# fadBA (3-hydroxyacyl-CoA dehydrogenase type-2) in Pseudomonas putida

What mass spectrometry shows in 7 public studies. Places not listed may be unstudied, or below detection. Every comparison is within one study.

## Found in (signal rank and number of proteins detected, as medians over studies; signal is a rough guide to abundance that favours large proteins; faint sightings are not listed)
• cultured cells: #1000 of 2600 (5 studies, 670 to 1700)

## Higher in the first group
• Pseudomonas putida KT2440 strain HGL0496 cultured in M9 glucose medium | isoprenol vs no isoprenol | 19× (n=3)
• Pseudomonas putida KT2440 strain HGL0500 cultured in M9 glucose medium | isoprenol vs no isoprenol | 29× (n=3)
• Pseudomonas putida KT2440 strain HGL0638 cultured in M9 glucose medium | isoprenol vs no isoprenol | 12× (n=3)
• Pseudomonas putida KT2440 strain HGL0640 cultured in M9 glucose medium | isoprenol vs no isoprenol | 150× (n=3)

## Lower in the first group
• engineered Pseudomonas putida KT2440 strain grown in M9 minimal medium | L-malate added to D-alanine vs D-alanine alone | 2× (n=3)
• Pseudomonas putida KT2440 CRISPRi strains engineered for isoprenol production | CRISPRi PP_0368+PP_0437 vs control strain | 5.2× (n=3)
• Pseudomonas putida KT2440 CRISPRi strains engineered for isoprenol production | CRISPRi PP_0368+PP_0751+PP_0812 vs control strain | 2.3× (n=3)
• Pseudomonas putida KT2440 CRISPRi strains engineered for isoprenol production | CRISPRi PP_0368+PP_0751+PP_0813 vs control strain | 2.2× (n=3)
• Pseudomonas putida KT2440 CRISPRi strains engineered for isoprenol production | CRISPRi PP_0368+PP_0751+PP_4189 vs control strain | 2.2× (n=3); this study has 3 more such comparisons
• Pseudomonas putida KT2440 cells | 0.5 uM PQQ vs DMSO, start-phase culture | 1.9× (n=4)
• Pseudomonas putida KT2440 cells | 50 uM PQQ vs DMSO, start-phase culture | 2.1× (n=4)